## Felis catus FBLN5, EGF-like domain-containing protein [A0A5F5XQU8]

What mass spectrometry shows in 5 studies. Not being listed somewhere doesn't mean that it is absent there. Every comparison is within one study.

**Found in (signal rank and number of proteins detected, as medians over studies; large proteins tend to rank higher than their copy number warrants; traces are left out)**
- connective tissue — #37 of 1800 (1 study)
- urine — #89 of 200 (1 study)
- blood serum — #410 of 1600 (1 study)
- skeletal muscle — #1100 of 2100 (1 study)
- renal medulla — #1700 of 2400 (1 study)

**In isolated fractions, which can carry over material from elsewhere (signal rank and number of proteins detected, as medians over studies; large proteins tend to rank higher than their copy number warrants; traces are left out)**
- kidney, amyloid fibril extract — #77 of 390 (1 study)